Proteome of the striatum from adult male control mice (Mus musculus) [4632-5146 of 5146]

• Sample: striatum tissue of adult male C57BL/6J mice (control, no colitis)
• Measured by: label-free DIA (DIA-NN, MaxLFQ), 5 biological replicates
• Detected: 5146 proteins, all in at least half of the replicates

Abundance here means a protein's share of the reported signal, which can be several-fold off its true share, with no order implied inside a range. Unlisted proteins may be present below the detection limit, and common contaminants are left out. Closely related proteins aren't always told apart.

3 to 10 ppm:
gene name	protein
Aar2	Protein AAR2 homolog
Abcd2	ATP-binding cassette sub-family D member 2
Acap3	ArfGAP with coiled-coil, ankyrin repeat and PH domains 3
Acox3	Peroxisomal acyl-coenzyme A oxidase 3
Acss3	Acyl-CoA synthetase short-chain family member 3, mitochondrial
Adgrl2	Adhesion G protein-coupled receptor L2
Aifm1	Apoptosis-inducing factor 1, mitochondrial
Aifm2	Ferroptosis suppressor protein 1
Aifm3	Apoptosis-inducing factor 3
Aldh1l2	Mitochondrial 10-formyltetrahydrofolate dehydrogenase
Ambra1	Activating molecule in BECN1-regulated autophagy protein 1
Ankrd49	Ankyrin repeat domain-containing protein 49
Aox1	Aldehyde oxidase 1
Ap4b1	AP-4 complex subunit beta-1
Ap5b1	AP-5 complex subunit beta-1
Apbb2	Amyloid beta precursor protein binding family B member 2
Appbp2	Amyloid protein-binding protein 2
Arap2	Arf-GAP with Rho-GAP domain, ANK repeat and PH domain-containing protein 2
Arg2	Arginase-2, mitochondrial
Arhgef40	Rho guanine nucleotide exchange factor 40
Arsa	Arylsulfatase A
Asb1	Ankyrin repeat and SOCS box protein 1
Asphd1	Aspartate beta-hydroxylase domain-containing protein 1
Atg14	Beclin 1-associated autophagy-related key regulator
Atp8a2	Phospholipid-transporting ATPase IB
Atxn1l	Ataxin-1-like
Bag3	BAG family molecular chaperone regulator 3
Bbox1	Gamma-butyrobetaine dioxygenase
Bnip2	BCL2/adenovirus E1B 19 kDa protein-interacting protein 2
Bptf	Bromodomain PHD finger transcription factor
Brms1l	Breast cancer metastasis-suppressor 1-like protein
Btaf1	B-TFIID TATA-box-binding protein-associated factor 1
Btbd1	BTB/POZ domain-containing protein 1
Ca4	Carbonic anhydrase 4
Camta1	Calmodulin-binding transcription activator 1
Cand2	Cullin-associated NEDD8-dissociated protein 2
Capn10	Calpain-10
Carmil3	Capping protein, Arp2/3 and myosin-I linker protein 3
Carns1	Carnosine synthase 1
Casp9	Caspase-9
Cbarp	Voltage-dependent calcium channel beta subunit-associated regulatory protein
Ccdc186	Coiled-coil domain-containing protein 186
Cd99l2	CD99 antigen-like protein 2
Cds1	Phosphatidate cytidylyltransferase 1
Cfap300	Cilia- and flagella-associated protein 300
Cfap410	Cilia- and flagella-associated protein 410
Cfh	Complement factor H
Chd2	Chromodomain-helicase-DNA-binding protein 2
Chn2	Chimaerin
Chuk	Inhibitor of nuclear factor kappa-B kinase subunit alpha
Clcc1	Chloride channel CLIC-like protein 1
Cmtm4	CKLF-like MARVEL transmembrane domain-containing protein 4
Cnn1	Calponin-1
Cnot6l	CCR4-NOT transcription complex subunit 6-like
Colgalt1	Procollagen galactosyltransferase 1
Coprs	Coordinator of PRMT5 and differentiation stimulator
Cpt1a	Carnitine O-palmitoyltransferase 1, liver isoform
Crtc2	CREB-regulated transcription coactivator 2
Cry2	Cryptochrome-2
Csf1r	Macrophage colony-stimulating factor 1 receptor
Ctnnal1	Alpha-catulin
Ctsc	Dipeptidyl peptidase 1
Cwc22	Pre-mRNA-splicing factor CWC22 homolog
Cyth3	Cytohesin-3
D2hgdh	D-2-hydroxyglutarate dehydrogenase, mitochondrial
D3Ertd751e	UPF0462 protein C4orf33 homolog
Daam2	Disheveled-associated activator of morphogenesis 2
Dab2	Disabled homolog 2
Dcx	Neuronal migration protein doublecortin
Ddx24	ATP-dependent RNA helicase DDX24
Ddx41	Probable ATP-dependent RNA helicase DDX41
Dgcr8	Microprocessor complex subunit DGCR8
Dhx16	DEAH (Asp-Glu-Ala-His) box polypeptide 16
Dimt1	Dimethyladenosine transferase
Dis3l	DIS3-like exonuclease 1
Dnajb14	DnaJ homolog subfamily B member 14
Dnajc11	DnaJ homolog subfamily C member 11
Dnal1	Dynein axonemal light chain 1
Dock11	Dedicator of cytokinesis protein 11
Dohh	Deoxyhypusine hydroxylase
Dpf1	Zinc finger protein neuro-d4
Dpyd	Dihydropyrimidine dehydrogenase [NADP(+)]
Dtnb	Dystrobrevin beta
Ecd	Protein ecdysoneless homolog
Efr3a	Protein EFR3 homolog A
Eif4enif1	Eukaryotic translation initiation factor 4E transporter
Ep400	E1A-binding protein p400
Epc1	Enhancer of polycomb homolog 1
Eps8l1	Epidermal growth factor receptor kinase substrate 8-like protein 1
Eral1	GTPase Era, mitochondrial
Ess2	Splicing factor ESS-2 homolog
F2	Prothrombin
Fam3c	Protein FAM3C
Fam98a	Protein FAM98A
Fbxo33	F-box only protein 33
Fbxo9	F-box only protein 9
Foxk1	Forkhead box protein K1
Frmpd4	FERM and PDZ domain-containing protein 4
Galnt17	Polypeptide N-acetylgalactosaminyltransferase 17
Gbp3	Guanylate-binding protein 3
Gorasp1	Golgi reassembly-stacking protein 1
Gria3	Glutamate receptor 3
Grid2ip	Delphilin
Grip1	Glutamate receptor-interacting protein 1
Grk5	G protein-coupled receptor kinase 5
Gse1	Genetic suppressor element 1
Gstm2	Glutathione S-transferase Mu 2
Gtpbp8	GTP-binding protein 8
H2az1/H2az2	Histone H2A.Z
Hdac9	Histone deacetylase 9
Heatr5a	HEAT repeat-containing protein 5A
Hemk2	Methyltransferase HEMK2
Herc2	E3 ubiquitin-protein ligase HERC2
Homer3	Homer protein homolog 3
Hspbap1	HSPB1-associated protein 1
Ift57	Intraflagellar transport protein 57 homolog
Ift70a2/Ift70a1/Ift70b	Intraflagellar transport protein 70A2
Ift88	Intraflagellar transport protein 88 homolog
Il1rap	Interleukin-1 receptor accessory protein
Inpp5d	Phosphatidylinositol 3,4,5-trisphosphate 5-phosphatase 1
Ints10	Integrator complex subunit 10
Ints4	Integrator complex subunit 4
Irgm1	Immunity-related GTPase family M protein 1
Itfg1	T-cell immunomodulatory protein
Itgb1	Integrin beta-1
Itih4	Inter alpha-trypsin inhibitor, heavy chain 4
Josd1	Josephin-1
Jup	Junction plakoglobin
Katnip	Katanin-interacting protein
Kcna3	Potassium voltage-gated channel subfamily A member 3
Kcnab3	Voltage-gated potassium channel subunit beta-3
Kctd3	BTB/POZ domain-containing protein KCTD3
Kidins220	Kinase D-interacting substrate 220
Kif13a	Kinesin-like protein KIF13A
Ktn1	Kinectin
Lactb	Serine beta-lactamase-like protein LACTB, mitochondrial
Lamtor2	Ragulator complex protein LAMTOR2
Letm1	Mitochondrial proton/calcium exchanger protein
Lgi2	Leucine-rich repeat LGI family member 2
Limd1	LIM domain-containing protein 1
Lpgat1	Acyl-CoA:lysophosphatidylglycerol acyltransferase 1
Lrrc8a	Volume-regulated anion channel subunit LRRC8A
Lyn	Tyrosine-protein kinase Lyn
Lzts1	Leucine zipper putative tumor suppressor 1
Maged1	Melanoma-associated antigen D1
Maged2	Maged2 protein
Map3k20	Mitogen-activated protein kinase kinase kinase 20
Mapk12	Mitogen-activated protein kinase 12
Mapk7	Mitogen-activated protein kinase 7
Mcm6	DNA replication licensing factor MCM6
Mef2a	Myocyte-specific enhancer factor 2A
Mfsd3	Major facilitator superfamily domain-containing protein 3
Mfsd6	Major facilitator superfamily domain-containing protein 6
Mia3	Transport and Golgi organization protein 1 homolog
Micu3	Calcium uptake protein 3, mitochondrial
Mif4gd	MIF4G domain-containing protein
Morf4l1	Mortality factor 4-like protein 1
Mrpl49	Large ribosomal subunit protein mL49
Mrps35	Small ribosomal subunit protein mS35
Msh3	DNA mismatch repair protein Msh3
Mtmr14	Phosphatidylinositol-3,5-bisphosphate 3-phosphatase MTMR14
Mtnd4	NADH-ubiquinone oxidoreductase chain 4
Mvb12b	Multivesicular body subunit 12B
Myl6b	Myosin light chain 6B
Myrip	Rab effector MyRIP
Naprt	Nicotinate phosphoribosyltransferase
Nbn	Nibrin
Ncoa5	Nuclear receptor coactivator 5
Ncor1	Nuclear receptor corepressor 1
Ndufa5	NADH dehydrogenase [ubiquinone] 1 alpha subcomplex subunit 5
Ndufc2	NADH dehydrogenase [ubiquinone] 1 subunit C2
Nf2	Merlin
Nkrf	NF-kappa-B-repressing factor
Nmnat1	Nicotinamide/nicotinic acid mononucleotide adenylyltransferase 1
Nphp4	Nephrocystin-4
Nrip2	Nuclear receptor-interacting protein 2
Ntpcr	Cancer-related nucleoside-triphosphatase homolog
Nudt15	Nucleotide triphosphate diphosphatase NUDT15
Nudt21	Cleavage and polyadenylation specificity factor subunit 5
Nudt7	Peroxisomal coenzyme A diphosphatase NUDT7
Nup43	Nucleoporin Nup43
Pabir1	P2R1A-PPP2R2A-interacting phosphatase regulator 1
Pald1	Paladin
Pard3	Partitioning defective 3 homolog
Patj	InaD-like protein
Pcdhgc5	Pcdhgc5 protein
Pcsk1	Neuroendocrine convertase 1
Pdlim2	PDZ and LIM domain protein 2
Pex1	Peroxisomal ATPase PEX1
Pex7	Peroxisomal targeting signal 2 receptor
Phf23	PHD finger protein 23
Phf3	PHD finger protein 3
Phrf1	PHD and RING finger domain-containing protein 1
Poglut3	Protein O-glucosyltransferase 3
Pogz	Pogo transposable element with ZNF domain
Polr3c	DNA-directed RNA polymerase III subunit RPC3
Pop1	Processing of 1, ribonuclease P/MRP family, (S. cerevisiae)
Ppfibp2	Liprin-beta-2
Ppp1r10	Serine/threonine-protein phosphatase 1 regulatory subunit 10
Ppp2r1b	Serine/threonine-protein phosphatase 2A 65 kDa regulatory subunit A beta isoform
Prag1	Inactive tyrosine-protein kinase PRAG1
Prcc	Papillary Renal Cell carcinoma (Translocation-associated)
Prkch	Protein kinase C eta type
Prkrip1	PRKR-interacting protein 1
Prmt6	Protein arginine N-methyltransferase 6
Prrc1	Protein PRRC1
Psmb10	Proteasome subunit beta type-10
Ptcd1	Pentatricopeptide repeat-containing protein 1, mitochondrial
Ptdss1	Phosphatidylserine synthase 1
Ptpn6	Tyrosine-protein phosphatase non-receptor type 6
Pwp1	Periodic tryptophan protein 1 homolog
Q9D937	Uncharacterized protein C11orf98 homolog
Rab11fip2	Rab11 family-interacting protein 2
Rabl2	Rab-like protein 2A
Ralgapa2	Ral GTPase-activating protein subunit alpha-2
Rbbp9	Serine hydrolase RBBP9
Rbl2	Retinoblastoma-like protein 2
Rbm15	RNA-binding protein 15
Rbm4/Rbm4b	RNA-binding protein 4
Rcan3	Calcipressin-3
Rcbtb2	RCC1 and BTB domain-containing protein 2
Rfc5	Replication factor C subunit 5
Rfk	Riboflavin kinase
Rfx1	MHC class II regulatory factor RFX1
Rfx3	Transcription factor RFX3
Rgs12	Regulator of G-protein signaling 12
Ric1	Guanine nucleotide exchange factor subunit RIC1
Rigi	Antiviral innate immune response receptor RIG-I
Rpf2	Ribosome production factor 2 homolog
Rpia	Ribose-5-phosphate isomerase
Rps24	Small ribosomal subunit protein eS24
Rtl1	Retrotransposon-like protein 1
Rusc2	AP-4 complex accessory subunit RUSC2
Sanbr	SANT and BTB domain regulator of class switch recombination
Scaf1	Splicing factor, arginine/serine-rich 19
Scarb2	Lysosome membrane protein 2
Sdsl	Serine dehydratase-like
Sec24a	Protein transport protein Sec24A
Sec61a2	Protein transport protein Sec61 subunit alpha isoform 2
Sec62	Translocation protein SEC62
Sec63	Translocation protein SEC63 homolog
Serpina1d	Alpha-1-antitrypsin 1-4
Sfswap	Splicing factor, suppressor of white-apricot homolog
Sgk3	Serine/threonine-protein kinase Sgk3
Sgpl1	Sphingosine-1-phosphate lyase 1
Shroom1	Protein Shroom1
Sipa1l2	Signal-induced proliferation-associated 1-like protein 2
Slc25a25	Mitochondrial adenyl nucleotide antiporter SLC25A25
Slc7a6os	Probable RNA polymerase II nuclear localization protein SLC7A6OS
Smug1	Single-strand selective monofunctional uracil DNA glycosylase
Sorl1	Sortilin-related receptor
Spats2	Spermatogenesis-associated serine-rich protein 2
Stard3nl	STARD3 N-terminal-like protein
Stau2	Double-stranded RNA-binding protein Staufen homolog 2
Stoml2	Stomatin-like protein 2, mitochondrial
Stx4	Syntaxin-4
Sugp2	SURP and G-patch domain-containing protein 2
Surf6	Surfeit locus protein 6
Szrd1	SUZ RNA-binding domain-containing
Tab3	TGF-beta-activated kinase 1 and MAP3K7-binding protein 3
Tada3	Transcriptional adapter 3
Taf6	Transcription initiation factor TFIID subunit 6
Tamalin	General receptor for phosphoinositides 1-associated scaffold protein
Tango6	Transport and Golgi organization protein 6 homolog
Tbc1d19	TBC1 domain family, member 19
Tbc1d9	TBC1 domain family member 9
Tbr1	T-box brain protein 1
Tcp11l2	T-complex protein 11-like protein 2
Telo2	Telomere length regulation protein TEL2 homolog
Tenm4	Teneurin-4
Thoc2	THO complex subunit 2
Thoc6	THO complex subunit 6 homolog
Tia1	Cytotoxic granule associated RNA binding protein TIA1
Tlcd1	TLC domain-containing protein 1
Tlcd3b	Ceramide synthase
Tmcc3	Transmembrane and coiled-coil domain protein 3
Tmco1	Calcium load-activated calcium channel
Tmco6	Transmembrane and coiled-coil domain-containing protein 6
Tmem11	Transmembrane protein 11, mitochondrial
Tmf1	TATA element modulatory factor
Tnk2	Activated CDC42 kinase 1
Traf2	TNF receptor-associated factor 2
Traf7	E3 ubiquitin-protein ligase TRAF7
Trim56	E3 ubiquitin-protein ligase TRIM56
Trim65	E3 ubiquitin-protein ligase TRIM65
Trmt6	tRNA (adenine(58)-N(1))-methyltransferase non-catalytic subunit TRM6
Trpc4ap	Short transient receptor potential channel 4-associated protein
Trpv2	Transient receptor potential cation channel subfamily V member 2
Ttc21b	Tetratricopeptide repeat protein 21B
Ttc33	Tetratricopeptide repeat protein 33
Ttc39a	Tetratricopeptide repeat protein 39A
Tti1	TELO2-interacting protein 1 homolog
Ttll7	Tubulin polyglutamylase TTLL7
Tut4	Terminal uridylyltransferase 4
Tut7	Terminal uridylyltransferase 7
Ufm1	Ubiquitin-fold modifier 1
Uhrf2	E3 ubiquitin-protein ligase UHRF2
Unc13c	Protein unc-13 homolog C
Usp34	Ubiquitin carboxyl-terminal hydrolase 34
Vma22	Vacuolar ATPase assembly protein VMA22
Vps54	Vacuolar protein sorting-associated protein 54
Vrk1	Serine/threonine-protein kinase VRK1
Vrk3	Serine/threonine-protein kinase VRK3
Wdr19	WD repeat-containing protein 19
Wdr20	WD repeat-containing protein 20
Wdr55	WD repeat-containing protein 55
Wdr59	GATOR2 complex protein WDR59
Wwp2	NEDD4-like E3 ubiquitin-protein ligase WWP2
Xiap	E3 ubiquitin-protein ligase XIAP
Yeats4	YEATS domain-containing protein 4
Yod1	Ubiquitin thioesterase OTU1
Zc3h6	Zinc finger CCCH domain-containing protein 6
Zc3hc1	Zinc finger C3HC-type protein 1
Zfyve26	Zinc finger FYVE domain-containing protein 26
Zfyve28	Lateral signaling target protein 2 homolog
Zhx2	Zinc fingers and homeoboxes protein 2
Zkscan16	Zinc finger with KRAB and SCAN domains 16
Znf318	Zinc finger protein 318
Znf326	DBIRD complex subunit ZNF326
Znf346	Zinc finger protein 346
Znf512	Zinc finger protein 512
Zng1	Zinc-regulated GTPase metalloprotein activator 1
Zrsr2-ps1	U2 small nuclear ribonucleoprotein auxiliary factor 35 kDa subunit-related protein 2-like
Zw10	Centromere/kinetochore protein zw10 homolog
Zwint	Outer kinetochore KNL1 complex subunit ZWINT

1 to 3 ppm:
gene	name
Abca3	Phospholipid-transporting ATPase ABCA3
Abca5	Cholesterol transporter ABCA5
Abtb2	Ankyrin repeat and BTB/POZ domain-containing protein 2
Accs	1-aminocyclopropane-1-carboxylate synthase-like protein 1
Acot8	Acyl-coenzyme A thioesterase 8
Adcy9	Adenylate cyclase type 9
Adgrb1	Adhesion G protein-coupled receptor B1
Adgrg1	Adhesion G-protein coupled receptor G1
Agps	Alkyldihydroxyacetonephosphate synthase, peroxisomal
Aldh1a2	Retinal dehydrogenase 2
Aldh3b1	Aldehyde dehydrogenase family 3 member B1
Ankfn1	Ankyrin-repeat and fibronectin type III domain-containing 1
Arhgap20	Rho GTPase-activating protein 20
Arhgef10	Rho guanine nucleotide exchange factor 10
Armcx4	Armadillo repeat-containing, X-linked 4
Astn2	Astrotactin-2
Atp1b3	Sodium/potassium-transporting ATPase subunit beta-3
Bcs1l	Mitochondrial chaperone BCS1
Bmerb1	bMERB domain-containing protein 1
C2cd2	C2 domain-containing protein 2
Capza1	F-actin-capping protein subunit alpha-1
Cavin2	Caveolae-associated protein 2
Cbr2	Carbonyl reductase [NADPH] 2
Ccdc88c	Protein Daple
Cdan1	Codanin-1
Cdk13	Cyclin-dependent kinase 13
Celf1	CUGBP Elav-like family member 1
Celsr2	Cadherin EGF LAG seven-pass G-type receptor 2
Cep43	Centrosomal protein 43
Clgn	Calmegin
Clptm1l	Lipid scramblase CLPTM1L
Csnk1g3	Casein kinase I isoform gamma-3
Cul7	Cullin-7
Cyhr1	Cysteine and histidine-rich protein 1
Cyp2j9	Cytochrome P450 CYP2J9
Dbndd1	Dysbindin domain-containing protein 1
Dchs1	Protocadherin-16
Ddn	Dendrin
Ddx18	ATP-dependent RNA helicase DDX18
Ddx39a	ATP-dependent RNA helicase DDX39A
Dicer1	Endoribonuclease Dicer
Dlgap1	Disks large-associated protein 1
Dock10	Dedicator of cytokinesis protein 10
Dsp	Desmoplakin
Dzip3	E3 ubiquitin-protein ligase DZIP3
Eed	Polycomb protein EED
Entpd3	Ectonucleoside triphosphate diphosphohydrolase 3
Ephb2	Ephrin type-B receptor 2
Esrrg	Estrogen-related receptor gamma
Fam135a	Protein FAM135A
Fam234a	Protein FAM234A
Fem1b	Protein fem-1 homolog B
Fgfr3	Fibroblast growth factor receptor 3
Fn1	Fibronectin
Fnbp4	Formin-binding protein 4
Fuca2	Plasma alpha-L-fucosidase
Fuom	Fucose mutarotase
Fyttd1	UAP56-interacting factor
Gnpnat1	Glucosamine 6-phosphate N-acetyltransferase
Gpat4	Glycerol-3-phosphate acyltransferase 4
Gstcd	Glutathione S-transferase C-terminal domain-containing protein
Gtf2h4	General transcription factor IIH subunit 4
Gvin1	Interferon-induced very large GTPase 1
H2ac20/Hist2h2aa1	Histone H2A type 2-C
Hax1	HCLS1-associated protein X-1
Helz	Probable helicase with zinc finger domain
Hivep2	Transcription factor HIVEP2
Hmgn5	High mobility group nucleosome-binding domain-containing protein 5
Hspg2	Basement membrane-specific heparan sulfate proteoglycan core protein
Hycc1	Hyccin
Igsf1	Immunoglobulin superfamily member 1
Irak1	Interleukin-1 receptor-associated kinase 1
Jak1	Tyrosine-protein kinase JAK1
Kank1	KN motif and ankyrin repeat domains 1
Kctd12b	Potassium channel tetramerisation domain-containing 12b
Kdelr1	ER lumen protein-retaining receptor 1
Keap1	Kelch-like ECH-associated protein 1
Klhl20	Kelch-like protein 20
Klhl9	Kelch-like protein 9
Kmt2d	Histone-lysine N-methyltransferase 2D
Krt18	Keratin, type I cytoskeletal 18
Lmtk2	Serine/threonine-protein kinase LMTK2
Lpcat2	Lysophosphatidylcholine acyltransferase 2
Lsp1	Lymphocyte-specific protein 1
Luc7l3	Luc7-like protein 3
Man1a1	Mannosyl-oligosaccharide 1,2-alpha-mannosidase IA
Map2k5	Dual specificity mitogen-activated protein kinase kinase 5
Marchf5	E3 ubiquitin-protein ligase MARCHF5
Mcm2	DNA replication licensing factor MCM2
Mcm3	DNA replication licensing factor MCM3
Mfhas1	Malignant fibrous histiocytoma-amplified sequence 1 homolog
Mpg	DNA-3-methyladenine glycosylase
Mrgbp	MRG/MORF4L-binding protein
Mroh1	Maestro heat-like repeat-containing protein family member 1
Mta3	Metastasis-associated protein MTA3
Mtcl2	Microtubule cross-linking factor 2
Nadsyn1	Glutamine-dependent NAD(+) synthetase
Naf1	H/ACA ribonucleoprotein complex non-core subunit NAF1
Nav3	Neuron navigator 3
Nde1	Nuclear distribution protein nudE homolog 1
Ndfip1	NEDD4 family-interacting protein 1
Negr1	Neuronal growth regulator 1
Nfx1	Transcriptional repressor NF-X1
Ngdn	Neuroguidin
Nid2	Nidogen-2
Nsmce3	Non-structural maintenance of chromosomes element 3 homolog
Nsun4	5-cytosine rRNA methyltransferase NSUN4
Nt5dc2	5'-nucleotidase domain-containing 2
Nudt13	NAD(P)H pyrophosphatase NUDT13, mitochondrial
Opcml	Opioid-binding protein/cell adhesion molecule-like
Pak4	Serine/threonine-protein kinase PAK 4
Pcdh10	Protocadherin 10
Pde11a	Dual 3',5'-cyclic-AMP and -GMP phosphodiesterase 11A
Pdzd2	PDZ domain-containing 2
Peg10	Retrotransposon-derived protein PEG10
Pfkfb3	6-phosphofructo-2-kinase/fructose-2,6-biphosphatase 3
Pfkfb4	6-phosphofructo-2-kinase/fructose-2,6-bisphosphatase 4
Plod1	Procollagen-lysine,2-oxoglutarate 5-dioxygenase 1
Plxnc1	Plexin-C1
Pnpla2	Patatin-like phospholipase domain-containing protein 2
Ppp4r3b	Serine/threonine-protein phosphatase 4 regulatory subunit 3B
Ppwd1	Peptidylprolyl isomerase domain and WD repeat-containing protein 1
Prkcq	Protein kinase C theta type
Prmt3	Protein arginine N-methyltransferase 3
Prpf39	Pre-mRNA-processing factor 39
Ptprf	Receptor-type tyrosine-protein phosphatase F
Pxn	Paxillin
Qsox1	Sulfhydryl oxidase 1
Ranbp17	Ran-binding protein 17
Rassf5	Ras association domain-containing protein 5
Rnaseh2a	Ribonuclease H2 subunit A
Rnf213	E3 ubiquitin-protein ligase RNF213
Scn1a	Sodium channel protein type 1 subunit alpha
Sel1l	Protein sel-1 homolog 1
Sesn3	Sestrin-3
Slc27a3	Long-chain fatty acid transport protein 3
Slc35b2	Adenosine 3'-phospho 5'-phosphosulfate transporter 1
Slc38a7	Sodium-coupled neutral amino acid transporter 7
Slc39a12	Zinc transporter ZIP12
Slc39a7	Zinc transporter SLC39A7
Spag1	Sperm-associated antigen 1
Spata13	Spermatogenesis-associated protein 13
Spire2	Protein spire homolog 2
Spta1	Spectrin alpha chain, erythrocytic 1
Srpra	Signal recognition particle receptor subunit alpha
St8sia1	Alpha-N-acetylneuraminide alpha-2,8-sialyltransferase
Stag1	Cohesin subunit SA-1
Stk10	Serine/threonine-protein kinase 10
Sugct	Succinyl-CoA:glutarate CoA-transferase
Sult1a1	Sulfotransferase 1A1
Suox	Sulfite oxidase, mitochondrial
Supt7l	STAGA complex 65 subunit gamma
Synm	Synemin
Tenm3	Teneurin-3
Tmem63c	Osmosensitive cation channel TMEM63C
Tmem94	Transmembrane protein 94
Trpm3	Transient receptor potential cation channel subfamily M member 3
Tulp4	Tubby-related protein 4
Ubxn4	UBX domain-containing protein 4
Ugt8	2-hydroxyacylsphingosine 1-beta-galactosyltransferase
Use1	Vesicle transport protein USE1
Wdfy1	WD repeat and FYVE domain-containing protein 1
Wsb2	WD repeat and SOCS box-containing protein 2
Wtap	Pre-mRNA-splicing regulator WTAP
Ypel5	Protein yippee-like 5
Zeb1	Zinc finger E-box-binding homeobox 1
Zmpste24	CAAX prenyl protease 1 homolog
Zmym2	Zinc finger MYM-type protein 2
Zmynd8	Zinc finger, MYND-type-containing 8
Znf622	Cytoplasmic 60S subunit biogenesis factor ZNF622
Znf668	Zinc finger protein 668

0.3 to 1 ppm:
gene	description
Atp6v0a2	V-type proton ATPase 116 kDa subunit a 2
Ddx27	Probable ATP-dependent RNA helicase DDX27
Dusp15	Dual specificity protein phosphatase 15
Extl3	Exostosin-like 3
Frmpd1	FERM and PDZ domain-containing protein 1
Fyb1	FYN-binding protein 1
Ifit1	Antiviral innate immune response effector IFIT1
Lrp1b	Low-density lipoprotein receptor-related protein 1B
Manba	Beta-mannosidase
Med12l	Mediator of RNA polymerase II transcription subunit 12-like protein
Nsmaf	Protein FAN
Pex14	Peroxisomal membrane protein PEX14
Ptpn13	Tyrosine-protein phosphatase non-receptor type 13
Rfc1	Replication factor C subunit 1
Smarcad1	SWI/SNF-related matrix-associated actin-dependent regulator of chromatin subfamily A containing DEAD/H box 1
Terf2	Telomeric repeat-binding factor 2
Trim12a	Tripartite motif-containing protein 12A
Trmt44	Probable tRNA (uracil-O(2)-)-methyltransferase
Tro	Tro protein